**RREB1, Ras-responsive element-binding protein 1, Gallus gallus**

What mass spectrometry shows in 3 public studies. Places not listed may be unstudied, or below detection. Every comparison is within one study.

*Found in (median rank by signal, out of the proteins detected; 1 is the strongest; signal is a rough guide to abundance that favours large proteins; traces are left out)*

- chondrogenic micromass culture — #3200 of 5900 (1 study)
- bursa of Fabricius (Gallus gallus with Reticuloendotheliosis virus) — #3600 of 5600 (1 study)

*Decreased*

- chondrogenic micromass cultures from chicken embryonic limb bud chondroprogenitor cells | day 6 vs day 1 of chondrogenic culture | 2.1-fold (n=3)

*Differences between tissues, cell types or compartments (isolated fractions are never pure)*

- Gallus gallus embryo cells | migrasomes (collagen) vs cell body | 1.8-fold lower (n=3)
- Gallus gallus embryo cells | migrasomes (trypsin) vs cell body | 1.9-fold lower (n=2)